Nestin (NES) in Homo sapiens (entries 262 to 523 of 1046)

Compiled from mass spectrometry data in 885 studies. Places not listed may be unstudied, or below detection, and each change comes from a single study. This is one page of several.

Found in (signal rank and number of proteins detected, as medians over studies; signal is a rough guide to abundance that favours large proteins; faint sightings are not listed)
hippocampal graft (Homo sapiens with Mus musculus); #1200 of 7600 (1 study)
lung adenocarcinoma cells; #1100 of 7100 (2 studies, 720 to 1500)
U-87 MG cells; #1200 of 7400 (3 studies, 1100 to 2100)
mesenchymal stem cells; #940 of 4800 (4 studies, 80 to 1800)
pancreatic duct-like organoids; #980 of 5200 (2 studies, 630 to 1300)
iPSC-derived cardioids; #930 of 4600 (1 study)
cortical plate; #700 of 2600 (1 study)
double-positive cells; #1100 of 5800 (1 study)
coronary artery smooth muscle cells; #840 of 3600 (2 studies, 670 to 1000)
exocrine pancreas parenchyma; #700 of 2500 (1 study)
SNU-475 cells; #450 of 1000 (1 study)
NBL-S cells; #890 of 3900 (1 study)
293T cells; #1200 of 7600 (1 study)
SiHa cells; #540 of 1400 (1 study)
trophoblast stem cells; #950 of 4400 (1 study)
THP-1 macrophages; #1000 of 4800 (6 studies, 75 to 3100)
293T cells (Homo sapiens with Severe acute respiratory syndrome coronavirus 2); #1300 of 7600 (1 study)
muscle-tendon tissue; #800 of 3000 (1 study)
outer foreskin; #360 of 600 (1 study)
inner foreskin; #360 of 580 (1 study)
cultured cancer cells; #1400 of 8300 (1 study)
osteoblasts; #1300 of 7100 (1 study)
inner limiting membrane; #390 of 670 (1 study)
gastric tumor stroma; #590 of 1500 (1 study)
SGBS preadipocytes; #770 of 2600 (1 study)
spinal cord; #440 of 820 (1 study)
paraganglioma; #900 of 3500 (1 study)
Tig120 fibroblasts; #900 of 3500 (1 study)
epiretinal membrane; #520 of 1200 (1 study)
SUIT-2 cells; #740 of 2300 (2 studies, 690 to 780)
thyroid; #680 of 1900 (1 study)
myospheres; #770 of 2500 (1 study)
urinary bladder; #860 of 3100 (2 studies, 510 to 1200)
breast lobules; #480 of 900 (1 study)
colon submucosa/wall; #880 of 3000 (1 study)
kidney tubules; #1100 of 5000 (1 study)
placental villi (Homo sapiens with Zika virus); #960 of 3200 (1 study)
Hs 578T cells; #1200 of 5500 (1 study)
lung alveoli; #690 of 1700 (1 study)
sural nerve; #520 of 920 (1 study)
pancreatic tumor; #1200 of 5100 (4 studies, 890 to 1500)
iPSC-derived midbrain dopaminergic neurons; #1400 of 6800 (2 studies, 1200 to 1700)
ileum; #1000 of 3500 (1 study)
Huh7 cells (Homo sapiens with Severe acute respiratory syndrome coronavirus 2); #1300 of 5900 (2 studies, 860 to 1800)
placental villi; #990 of 3200 (1 study)
OVCAR-8 cells; #1400 of 6000 (3 studies, 170 to 1500)
skeletal muscle fibers; #880 of 2400 (4 studies, 840 to 1800)
giant cell tumor of bone cells; #1500 of 7000 (1 study)
visceral adipose tissue; #860 of 2300 (3 studies, 650 to 1000)
2102Ep cells; #1000 of 3200 (1 study)
iPSC-derived cardiomyocyte differentiation culture; #1200 of 4400 (1 study)
bile duct; #1300 of 4600 (1 study)
neural retina; #530 of 810 (1 study)
epithelium overlying fibroblastic foci; #940 of 2500 (1 study)
SKOV3-IP1 cells; #1500 of 6300 (1 study)
subcutaneous adipose tissue; #1000 of 3100 (4 studies, 880 to 1500)
diffuse intrinsic pontine glioma cells; #960 of 2600 (1 study)
dermis; #950 of 2500 (2 studies, 780 to 1100)
trophectoderm-like cells; #1800 of 8600 (1 study)
skin tumor; #1500 of 6500 (1 study)
right ventricle myocardium; #980 of 2600 (1 study)
pluripotent stem cells; #1400 of 5600 (1 study)
coronary artery; #570 of 880 (1 study)
adrenal gland; #1600 of 6900 (2 studies, 1000 to 2200)
tumor pericytes; #1400 of 5600 (1 study)
skin; #1200 of 3700 (7 studies, 260 to 1600)
retina; #1200 of 4100 (2 studies, 600 to 1900)
small airway; #1000 of 2600 (1 study)
type 1 skeletal muscle fibers; #860 of 1900 (1 study)
BxPC-3 cells; #1200 of 3400 (2 studies, 1100 to 1300)
CFPAC-1 cells; #930 of 2100 (1 study)
femoral artery; #1300 of 3600 (1 study)
Calu-3 cells (Homo sapiens with Severe acute respiratory syndrome coronavirus 2); #1800 of 7400 (3 studies, 1200 to 4500)
soleus muscle; #1400 of 4700 (2 studies, 1000 to 1800)
choroid plexus organoids; #1700 of 6300 (1 study)
Ewing sarcoma xenograft tumors (Homo sapiens with Mus musculus); #1600 of 5600 (1 study)
IGROV1 cells; #1600 of 5200 (1 study)
AMO-1 cells; #1100 of 2600 (1 study)
seminal vesicle; #930 of 1800 (1 study)
oral squamous cell carcinoma; #1500 of 4600 (1 study)
epithelial cells; #1200 of 2900 (1 study)
Caco-2 cells (Homo sapiens with Severe acute respiratory syndrome coronavirus 2); #1600 of 5200 (3 studies, 1100 to 2400)
colon mucosa; #1400 of 3700 (4 studies, 1100 to 1700)
aortic valve; #1400 of 3800 (1 study)
skeletal muscle; #1000 of 2000 (14 studies, middle half 620 to 1300)
intestine; #1100 of 2400 (2 studies, 920 to 1300)
Burkitt lymphoma tumor; #1600 of 4900 (1 study)
liver metastasis; #1900 of 7000 (1 study)
COR-L24 cells; #2100 of 8500 (1 study)
white matter; #1700 of 5200 (2 studies, 1600 to 1800)
92-1 cells; #1300 of 2900 (1 study)
type 2 skeletal muscle fibers; #1000 of 1900 (1 study)
LM2 cells; #2000 of 7400 (1 study)
pancreas; #1800 of 6200 (3 studies, 320 to 1900)
pancreatic stroma; #1100 of 2000 (1 study)
pancreatic tumor stroma; #1000 of 1900 (1 study)
meninges; #1300 of 3100 (1 study)
colon; #1600 of 4400 (6 studies, 380 to 2600)
SK-MEL-239 cells; #1700 of 4700 (1 study)
retinal pigment epithelium; #2000 of 7100 (1 study)
SK-OV-3 cells; #1500 of 3900 (3 studies, 720 to 1700)
olfactory bulb; #1400 of 3000 (2 studies, 1200 to 1500)
thyroid gland; #1600 of 4100 (2 studies)
Purkinje cells; #1400 of 3400 (1 study)
PANC-1 and stellate cell co-culture; #1200 of 2200 (1 study)
MelJuso cells; #1500 of 3400 (1 study)
MDA-MB-435 cells; #1100 of 2000 (1 study)
LS1034 cells; #2200 of 7900 (1 study)
monocyte-derived macrophages; #1700 of 4700 (4 studies, 1300 to 2000)
T47D cells; #1500 of 3700 (2 studies, 720 to 2300)
MAST109 cells; #2300 of 8700 (1 study)
KURAMOCHI cells; #1800 of 5100 (1 study)
breast tumor; #1400 of 3200 (7 studies, 660 to 1900)
CuFi-5 cells; #1500 of 3700 (1 study)
MDA-MB-231 cells; #1800 of 4800 (22 studies, middle half 950 to 2300)
esophagus; #1900 of 5800 (3 studies, 900 to 2600)
lung tumor; #1900 of 5700 (4 studies, 750 to 2600)
placenta barrier model; #2200 of 7000 (1 study)
iPSC-derived macrophages; #1800 of 4500 (4 studies, 340 to 2900)
hESC-derived organoids; #2200 of 7200 (1 study)
anus; #1300 of 2600 (1 study)
intrahepatic cholangiocarcinoma cell lines; #1400 of 2700 (1 study)
TT cells; #2400 of 8100 (1 study)
medulla oblongata; #1400 of 2900 (1 study)
LM3 cells; #2000 of 5300 (1 study)
LPS141 cells; #2200 of 6600 (1 study)
CA1 region of hippocampus; #2000 of 5300 (1 study)
olfactory mucosa; #1600 of 3300 (1 study)
pancreatic stellate cells; #1800 of 4200 (1 study)
neurons; #2100 of 5800 (1 study)
endometrium; #1800 of 4000 (1 study)
hippocampus; #1800 of 4200 (3 studies, 1500 to 2100)
cerebral cortex; #2100 of 5500 (3 studies, 570 to 3800)
appendix; #1300 of 2000 (1 study)
thoracic aorta; #2400 of 6800 (1 study)
ovarian tumor; #2500 of 7300 (3 studies, 1300 to 3400)
hTERT RPE-1 cells; #2600 of 7800 (2 studies, 860 to 4300)
HD-MB03 cells; #1900 of 4300 (2 studies, 680 to 3200)
proximal tubular epithelial cells; #2300 of 6400 (1 study)
gastric cancer cell lines; #2500 of 7500 (1 study)
organotypic epidermis; #2400 of 6700 (1 study)
1321N1 cells; #3100 of 11000 (1 study)
amniotic fluid cells; #1500 of 2700 (1 study)
brainstem; #1900 of 4000 (1 study)
Huh1 cells; #2300 of 5900 (2 studies, 150 to 4400)
HEK293 cells; #2500 of 7200 (13 studies, middle half 2100 to 3800)
A549 cells (Homo sapiens with Human adenovirus C serotype 5); #2300 of 5600 (1 study)
K562 cells; #2400 of 6500 (14 studies, middle half 1300 to 3000)
ascending colon; #1500 of 2300 (1 study)
Calu-3 cells; #2700 of 7400 (2 studies, 930 to 4400)
BE(2)-C cells; #2700 of 7400 (1 study)
SNU-387 cells; #2500 of 6300 (2 studies, 2400 to 2600)
prefrontal cortex; #2900 of 8500 (1 study)
BT-549 cells; #2200 of 4800 (1 study)
H460 cells; #1800 of 3000 (1 study)
infrarenal aorta; #1600 of 2300 (1 study)
bone marrow mesenchymal progenitor cells; #1900 of 3500 (1 study)
RKO cells; #2800 of 7300 (2 studies, 2700 to 3000)
perirhinal cortex; #2400 of 4900 (1 study)
stem cell-derived islets; #2300 of 4700 (1 study)
HCT116 cells; #2900 of 7400 (5 studies, 1000 to 3900)
ABC-1 cells; #2000 of 3300 (1 study)
liver; #2300 of 4700 (9 studies, middle half 1900 to 2700)
honeycomb cyst airway; #2000 of 3500 (1 study)
NALM-6 cells; #3100 of 8100 (1 study)
cerebellum; #2200 of 3900 (1 study)
MNT-1 cells; #2100 of 3600 (1 study)
BeWo b30 cells; #2000 of 3400 (1 study)
HFF cells infected with parasites (Toxoplasma gondii with Homo sapiens); #2200 of 4000 (1 study)
UPMM2 cells; #1900 of 3000 (1 study)
pancreatic islets; #2400 of 4700 (3 studies, 1100 to 2800)
UPMM3 cells; #2000 of 3200 (1 study)
BT-474 cells; #2400 of 4800 (1 study)
colorectal tumor; #2800 of 6100 (3 studies, 1700 to 3300)
entorhinal cortex; #2500 of 4800 (1 study)
carotid atherosclerotic plaque; #2400 of 4400 (1 study)
HEK293T cells; #3100 of 7400 (10 studies, middle half 1900 to 4000)
KBM-7 cells; #3100 of 7500 (1 study)
ovarian carcinoma; #2400 of 4400 (1 study)
temporal cortex; #2700 of 5300 (1 study)
hCMEC/D3 cells; #2800 of 5500 (2 studies, 2000 to 3500)
DU145 cells; #3000 of 6200 (2 studies, 2600 to 3300)
jejunal mucosa; #3000 of 6400 (1 study)
Caco-2 cells; #3200 of 7100 (2 studies, 2300 to 4100)
22Rv1 cells; #2700 of 5100 (3 studies, 2300 to 3200)
low-grade serous ovarian carcinoma cell lines; #2900 of 5500 (1 study)
SK-MEL-2 cells; #3300 of 6600 (1 study)
rectal cancer; #2600 of 4000 (1 study)
germinal vesicle oocytes; #3200 of 6000 (1 study)
exocrine pancreas; #3200 of 5800 (2 studies)
2-cell embryo; #3300 of 6100 (1 study)
skin organoid epidermis; #3700 of 7100 (1 study)
AGS cells; #3200 of 5300 (3 studies, 2900 to 3600)
colorectal adenoma; #3100 of 5200 (2 studies, 2700 to 3600)
occipital artery; #2800 of 4200 (1 study)
blastocyst; #3400 of 5800 (1 study)
colon organoids; #3800 of 7400 (1 study)
temporal artery; #2900 of 4200 (1 study)
SK-N-BE(2)-C cells; #3100 of 4700 (1 study)
A549 cells; #3900 of 7500 (11 studies, middle half 3400 to 5100)
VL-17A cells; #3600 of 6100 (1 study)
PEO1 cells; #3600 of 6300 (1 study)
AC16 cells (Homo sapiens with Severe acute respiratory syndrome coronavirus 2); #3100 of 4400 (1 study)
A549 cells (Homo sapiens with Influenza A virus); #4300 of 8800 (2 studies, 2500 to 6200)
substantia nigra; #3400 of 5200 (1 study)
OVSAHO cells; #3300 of 5000 (1 study)
QBI-293 cells; #3900 of 7000 (1 study)
NCI-H660 cells; #4600 of 9500 (1 study)
HepG2 cells; #4200 of 7700 (6 studies, 960 to 5700)
HaCaT cells; #4400 of 8400 (1 study)
bronchial epithelial cells (Homo sapiens with Severe acute respiratory syndrome coronavirus 2); #3700 of 5400 (1 study)
renal proximal tubular epithelial cells (Homo sapiens with BK polyomavirus); #4200 of 6400 (1 study)
NCI-H2030 cells; #4700 of 7900 (1 study)
OV231 cells; #4400 of 7200 (1 study)
liver spheroids; #4100 of 5900 (1 study)
renal proximal tubular epithelial cells; #4300 of 6400 (1 study)
K029A cells; #4400 of 6600 (1 study)
colon goblet cells; #4600 of 6800 (1 study)
MFM223 and MDA-MB-231 cells; #4600 of 6900 (1 study)
OVCAR-3 cells; #4800 of 7300 (1 study)
cholangiocytes; #5100 of 7500 (1 study)
Merkel cell carcinoma xenograft tumor (Homo sapiens with Mus musculus); #7300 of 11000 (1 study)

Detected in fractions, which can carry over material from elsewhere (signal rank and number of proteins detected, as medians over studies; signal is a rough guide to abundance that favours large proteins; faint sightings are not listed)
myotubes, culture medium; #5 of 2500 (1 study)
Huh7 cells, cytoplasm; #11 of 5700 (1 study)
PC-3 cells, membranes; #25 of 4600 (1 study)
coronary artery endothelial cells, nucleus; #26 of 1200 (1 study)
foreskin fibroblasts, nucleus; #55 of 4500 (1 study)
rhabdomyosarcoma cells, membranes; #58 of 4500 (1 study)
fetal cortex cerebroids, soluble ECM fraction; #47 of 2800 (1 study)
Huh7 cells, nucleus; #69 of 4200 (1 study)
iPSC-derived astrocytes, culture medium; #68 of 3100 (1 study)
fibroblasts, nucleus; #100 of 6600 (1 study)
lung microvascular endothelial cells, culture medium; #23 of 300 (1 study)
fibroblasts, nucleus (Homo sapiens with Murine respirovirus); #110 of 6600 (1 study)
U2OS cells, microtubule-enriched residue; #77 of 2800 (1 study)
iPSC-derived astrocytes, extracellular vesicles (Homo sapiens with JC polyomavirus); #88 of 3600 (1 study)
U2OS cells, chromatin; #87 of 3100 (1 study)
endothelial cell-pericyte junctions, cell-cell junctions; #45 of 630 (1 study)
iPSC-derived astrocytes, extracellular vesicles; #110 of 3600 (1 study)
lung fibroblasts, extracellular matrix; #55 of 850 (1 study)
fibroblasts, cytosol; #150 of 6100 (1 study)
Man-13 embryonic stem cells, culture medium; #95 of 2300 (1 study)
IMR-90 cells, lysosomes; #73 of 1300 (1 study)
endothelial cells, soluble fraction; #50 of 530 (1 study)
frontal cortex, sarkosyl-insoluble fraction; #59 of 720 (1 study)
myoblasts, membranes; #130 of 3000 (1 study)
engineered vascular tissue, ECM-enriched extract (guanidine); #210 of 7800 (1 study)
fibroblasts, cytosol (Homo sapiens with Murine respirovirus); #190 of 5900 (1 study)
cerebral cortex, microvessels; #200 of 6100 (1 study)
NCI-H358 cells in decellularized lung scaffold, extracellular matrix extract (Homo sapiens with Rattus norvegicus); #140 of 3000 (1 study)
retina, lysis buffer extract; #180 of 4400 (1 study)
H1975 cells, culture medium; #97 of 1200 (1 study)
cancer-associated fibroblasts, culture medium; #190 of 4100 (1 study)
blood vessel organoids, secretome; #70 of 510 (1 study)
Huh7 cells, culture medium; #120 of 1400 (1 study)
hippocampus, lysis buffer extract; #210 of 4300 (1 study)
colorectal cancer cell lines, culture medium; #210 of 4100 (1 study)
MRC-5 cells, membranes; #150 of 1800 (2 studies, 50 to 250)
fetal cortex cerebroids, cellular CHAPS-soluble fraction; #180 of 2700 (1 study)
IMR-90 cells, insoluble fraction; #320 of 7300 (1 study)
L363 cells, cell surface; #210 of 3000 (1 study)
NCI-H358 tumoroids, extracellular matrix extract; #190 of 2500 (1 study)